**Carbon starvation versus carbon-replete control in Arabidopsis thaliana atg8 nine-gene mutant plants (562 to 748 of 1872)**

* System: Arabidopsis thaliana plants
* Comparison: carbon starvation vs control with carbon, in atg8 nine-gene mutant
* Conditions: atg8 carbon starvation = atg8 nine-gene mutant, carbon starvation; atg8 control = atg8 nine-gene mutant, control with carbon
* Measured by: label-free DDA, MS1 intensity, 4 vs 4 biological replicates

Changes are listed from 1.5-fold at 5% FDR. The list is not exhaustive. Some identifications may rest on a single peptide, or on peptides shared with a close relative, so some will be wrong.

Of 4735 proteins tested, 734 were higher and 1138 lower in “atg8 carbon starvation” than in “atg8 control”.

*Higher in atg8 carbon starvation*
* PORC – Protochlorophyllide reductase C, chloroplastic: 2.6x
* DELTA-OAT – Ornithine aminotransferase, mitochondrial: 2.6x
* BGLU21 – Beta-glucosidase 21: 2.5x
* SOT12 – Cytosolic sulfotransferase 12: 2.5x
* At4g32940 – Vacuolar-processing enzyme gamma-isozyme: 2.5x
* BFRUCT4 – Acid beta-fructofuranosidase 4, vacuolar: 2.5x
* HNL – Alpha-hydroxynitrile lyase: 2.5x
* RPS17D – Small ribosomal subunit protein eS17w: 2.5x
* PYD1 – Dihydropyrimidine dehydrogenase (NADP(+)), chloroplastic: 2.5x
* At5g04830 – (thale cress) hypothetical protein: 2.5x
* SUS1 – Sucrose synthase 1: 2.5x
* SR – Serine racemase: 2.5x
* At1g06060 – LisH and RanBPM domains containing protein: 2.5x
* TIC22L – Protein TIC 22-like, chloroplastic: 2.5x
* ALEU – Thiol protease aleurain: 2.5x
* At1g35190 – Fe2OG dioxygenase domain-containing protein: 2.5x
* PAB5 – Polyadenylate-binding protein 5: 2.5x
* ATG18A – Autophagy-related protein 18a: 2.5x
* CBSX3 – CBS domain-containing protein CBSX3, mitochondrial: 2.5x
* AT1G27540.1 – F-Box/DUF295 Brassiceae-specific 2: 2.5x
* ML5 – Protein MEI2-like 5: 2.4x
* AAE17 – Probable acyl-activating enzyme 17, peroxisomal: 2.4x
* ABCF4 – ABC transporter F family member 4: 2.4x
* PER21 – Peroxidase 21: 2.4x
* FDH1 – Formate dehydrogenase, chloroplastic/mitochondrial: 2.4x
* COL8 – Zinc finger protein CONSTANS-LIKE 8: 2.4x
* APXT – L-ascorbate peroxidase T, chloroplastic: 2.4x
* RGLG4 – E3 ubiquitin-protein ligase RGLG4: 2.4x
* PAF2 – Proteasome subunit alpha type-1-B: 2.4x
* At2g26230 – Uricase: 2.4x
* ALAAT2 – Alanine aminotransferase 2, mitochondrial: 2.4x
* SBP3 – Selenium-binding protein 3: 2.4x
* At1g33020 – Putative F-box protein At1g33020: 2.4x
* PLC7 – Phosphoinositide phospholipase C 7: 2.4x
* PRA1B1 – PRA1 family protein B1: 2.4x
* SRK2C – Serine/threonine-protein kinase SRK2C: 2.3x
* At2g42060 – Phorbol-ester/DAG-type domain-containing protein: 2.3x
* TMN11 – Transmembrane 9 superfamily member 11: 2.3x
* GASA1 – Gibberellin-regulated protein 1: 2.3x
* FLA15 – Fasciclin-like arabinogalactan protein 15: 2.3x
* SCE1 – SUMO-conjugating enzyme SCE1: 2.3x
* At4g01897 – At4g01897: 2.3x
* At1g15870 – Mitochondrial glycoprotein family protein: 2.3x
* AT5G53010.1: 2.3x
* CUL4 – Cullin-4: 2.3x
* PATL1 – Patellin-1: 2.3x
* At4g03200 – Uncharacterized protein At4g03200: 2.3x
* At4g15640 – Adenylyl cyclase: 2.3x
* UGT87A2 – UDP-glycosyltransferase 87A2: 2.3x
* PIP2-1 – Aquaporin PIP2-1: 2.3x
* AGL82 – Agamous-like MADS-box protein AGL82: 2.3x
* RAD52-1 – DNA repair RAD52-like protein 1, mitochondrial: 2.3x
* ARA1 – L-arabinokinase: 2.3x
* At1g26750 – Small ribosomal subunit protein mS23: 2.3x
* GSTF7 – Glutathione S-transferase F7: 2.3x
* SPP3A – Probable sucrose-phosphatase 3a: 2.3x
* ATE1 – Arginyl-tRNA--protein transferase 1: 2.3x
* CXE13 – Probable carboxylesterase 13: 2.3x
* MPK6 – Mitogen-activated protein kinase 6: 2.3x
* PCAP1 – Plasma membrane-associated cation-binding protein 1: 2.3x
* NIT3 – Nitrilase 3: 2.3x
* GSTZ1 – Glutathione S-transferase Z1: 2.3x
* At5g19050 – Uncharacterized protein: 2.2x
* OBAP1A – Oil body-associated protein 1A: 2.2x
* PIP2-7 – Aquaporin PIP2-7: 2.2x
* PYD3 – Beta-ureidopropionase: 2.2x
* GOS12 – Golgi SNAP receptor complex member 1-2: 2.2x
* At4g20930 – Probable 3-hydroxyisobutyrate dehydrogenase, mitochondrial: 2.2x
* STR18 – Thiosulfate sulfurtransferase 18: 2.2x
* APUM5 – Pumilio homolog 5: 2.2x
* NUDT7 – Nudix hydrolase 7: 2.2x
* TPK1 – Thiamine pyrophosphokinase 1: 2.2x
* ABCG38 – ABC transporter G family member 38: 2.2x
* AT3G18035.1: 2.2x
* At4g02340 – soluble epoxide hydrolase: 2.2x
* At4g33110 – S-adenosyl-L-methionine-dependent methyltransferases superfamily protein: 2.2x
* CFM3B – CRM-domain containing factor CFM3B, chloroplastic: 2.2x
* URH1 – Uridine nucleosidase 1: 2.2x
* AGT2 – Alanine--glyoxylate aminotransferase 2 homolog 1, mitochondrial: 2.2x
* ARGAH2 – Arginase 2, chloroplastic/mitochondrial: 2.2x
* At3g30340 – WAT1-related protein At3g30340: 2.2x
* DABB1 – Stress-response A/B barrel domain-containing protein DABB1: 2.2x
* PAD1 – Proteasome subunit alpha type-7-A: 2.2x
* MES3 – Methylesterase 3: 2.2x
* PPOX1 – Pyridoxine/pyridoxamine 5'-phosphate oxidase 1, chloroplastic: 2.1x
* At3g57790 – Polygalacturonase Clade F 8: 2.1x
* PRXIID – Peroxiredoxin-2D: 2.1x
* At3g03320 – ASCH domain-containing protein: 2.1x
* KPHMT2 – 3-methyl-2-oxobutanoate hydroxymethyltransferase 2, mitochondrial: 2.1x
* JAL41 – Jacalin-related lectin 41: 2.1x
* MKK6 – Mitogen-activated protein kinase kinase 6: 2.1x
* At5g64250 – Uncharacterized protein: 2.1x
* ATHB-9 – Homeobox-leucine zipper protein ATHB-9: 2.1x
* AT1G09850.1 – xylem bark cysteine peptidase 3: 2.1x

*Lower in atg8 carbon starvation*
* STR11 – Rhodanese-like domain-containing protein 11, chloroplastic: 4.2x
* SWO1 – Protein SWOLLEN 1: 4.1x
* At1g21850 – SKU5 similar 8: 4.1x
* LHCB1.3 – Chlorophyll a-b binding protein 1, chloroplastic: 4.1x
* EIF4B3 – Eukaryotic translation initiation factor 4B3: 4.1x
* GLP2A – Germin-like protein subfamily 1 member 18: 4.1x
* At3g08030 – Uncharacterized protein At3g08030: 4.1x
* psaA – Photosystem I P700 chlorophyll a apoprotein A1: 4x
* PRDA1 – Protein PEP-RELATED DEVELOPMENT ARRESTED 1, chloroplastic: 4x
* CBF5 – H/ACA ribonucleoprotein complex subunit 4: 4x
* B'ZETA – Serine/threonine protein phosphatase 2A 59 kDa regulatory subunit B' zeta isoform: 4x
* psbH – Photosystem II reaction center protein H: 4x
* ACA2 – Calcium-transporting ATPase 2, plasma membrane-type: 4x
* APY2 – Apyrase 2: 4x
* SMD3B – Small nuclear ribonucleoprotein SmD3b: 4x
* OEP163 – Outer envelope pore protein 16-3, chloroplastic/mitochondrial: 4x
* CYP51G1 – Sterol 14-demethylase: 4x
* At3g07670 – Rubisco methyltransferase family protein: 3.9x
* AT2G34430.1 – light-harvesting chlorophyll-protein complex II subunit B1, LIGHT-HARVESTING CHLOROPHYLL-PROTEIN COMPLEX II SUBUNIT B1: 3.9x
* VOZ2 – Transcription factor VOZ2: 3.9x
* rpoA – DNA-directed RNA polymerase subunit alpha: 3.9x
* WLIM1 – LIM domain-containing protein WLIM1: 3.9x
* At2g18990 – Thioredoxin domain-containing protein 9 homolog: 3.9x
* IQD32 – Protein IQ-DOMAIN 32: 3.9x
* DEK4 – DEK domain-containing chromatin-associated protein 4: 3.9x
* At3g09250 – Nuclear transport factor 2 (NTF2) family protein: 3.8x
* psbD – Photosystem II D2 protein: 3.8x
* ASPG1 – Protein ASPARTIC PROTEASE IN GUARD CELL 1: 3.8x
* CYP83A1 – Cytochrome P450 83A1: 3.8x
* NUP62 – Nuclear pore complex protein NUP62: 3.8x
* At1g45150 – Alpha-1,6-mannosyl-glycoprotein 2-beta-N-acetylglucosaminyltransferase: 3.8x
* At5g18230 – Uncharacterized protein At5g18230: 3.8x
* CLMP1 – Protein CLMP1: 3.8x
* RABA2A – Ras-related protein RABA2a: 3.8x
* At2g36835 – (thale cress) hypothetical protein: 3.8x
* MCM4 – DNA replication licensing factor MCM4: 3.8x
* At1g76810 – Translation initiation factor IF-2 like protein: 3.8x
* SMD3A – Small nuclear ribonucleoprotein SmD3a: 3.8x
* At4g12600 – Ribosomal protein L7Ae/L30e/S12e/Gadd45 family protein: 3.8x
* PTAC14 – Protein PLASTID TRANSCRIPTIONALLY ACTIVE 14: 3.8x
* STR4 – Rhodanese-like domain-containing protein 4, chloroplastic: 3.7x
* At2g18110 – Elongation factor 1-delta 2: 3.7x
* LIS – U4/U6 small nuclear ribonucleoprotein PRP4-like protein: 3.7x
* CHLI1 – Magnesium-chelatase subunit ChlI-1, chloroplastic: 3.7x
* HP30-1 – Chloroplastic import inner membrane translocase subunit HP30-1: 3.7x
* At2g25430 – Putative clathrin assembly protein At2g25430: 3.7x
* At5g46420 – Uncharacterized protein At5g46420: 3.7x
* LHCB5 – Chlorophyll a-b binding protein CP26, chloroplastic: 3.7x
* At2g23930 – Probable small nuclear ribonucleoprotein G: 3.7x
* At5g06220 – Uncharacterized protein At5g06220: 3.7x
* At1g62850 – Class I peptide chain release factor: 3.7x
* RDL5 – Probable cysteine protease RDL5: 3.7x
* FLN2 – Fructokinase-like 2, chloroplastic: 3.7x
* GSTU18 – Glutathione S-transferase U18: 3.7x
* At3g55020 – Ypt/Rab-GAP domain of gyp1p superfamily protein: 3.7x
* RH12 – DEAD-box ATP-dependent RNA helicase 12: 3.6x
* MCM2 – DNA replication licensing factor MCM2: 3.6x
* SMT1 – Cycloartenol-C-24-methyltransferase: 3.6x
* AT5G52210.1 – GTP-binding protein 1: 3.6x
* AT2G04039.3: 3.6x
* At3g12010 – C18orf8: 3.6x
* AT5G54370.1: 3.6x
* ILA – Protein ILITYHIA: 3.6x
* At2g28450 – Zinc finger CCCH domain-containing protein 24: 3.6x
* FDC1 – Ferredoxin C 1, chloroplastic: 3.6x
* At1g27090 – (thale cress) hypothetical protein: 3.6x
* SYP122 – Syntaxin-122: 3.6x
* At1g29370 – GBF-interacting protein 1 N-terminal domain-containing protein: 3.6x
* At3g05100 – Methyltransferase type 12 domain-containing protein: 3.6x
* AT5G57860.2: 3.6x
* DUT – Deoxyuridine 5'-triphosphate nucleotidohydrolase: 3.5x
* At1g02150 – Pentatricopeptide repeat-containing protein At1g02150: 3.5x
* AT1G17210.1 – IAP-like protein 1, ARABIDOPSIS IAP-LIKE PROTEIN: 3.5x
* RPT6B – 26S proteasome regulatory subunit 8 homolog B: 3.5x
* At3g07660 – Flocculation protein (DUF1296): 3.5x
* KLCR2 – Protein KINESIN LIGHT CHAIN-RELATED 2: 3.5x
* At1g42440 – At1g42440/F7F22_7: 3.5x
* MTV1 – Protein MODIFIED TRANSPORT TO THE VACUOLE 1: 3.5x
* TOC159 – Translocase of chloroplast 159, chloroplastic: 3.5x
* At3g02710 – ARM repeat superfamily protein: 3.5x
* TOC34 – Translocase of chloroplast 34, chloroplastic: 3.4x
* AAK6 – Adenylate kinase isoenzyme 6 homolog: 3.4x
* TON2 – Probable serine/threonine-protein phosphatase 2A regulatory subunit B'' subunit TON2: 3.4x
* At5g24690 – Uncharacterized protein At5g24690: 3.4x
* At3g17900 – TRAPP-interacting plant protein: 3.4x
* At1g10510 – embryo defective 2004: 3.4x
* VHA-G2 – V-type proton ATPase subunit G2: 3.4x
* APS3 – ATP-sulfurylase 3, chloroplastic: 3.4x
* CIP1 – COP1-interactive protein 1: 3.4x
* SSU2 – 3-isopropylmalate dehydratase small subunit 2: 3.4x
* At1g09290 – Uncharacterized protein At1g09290: 3.4x
* psaD1 – Photosystem I reaction center subunit II-1, chloroplastic: 3.4x
* SKL2 – Probable inactive shikimate kinase like 2, chloroplastic: 3.4x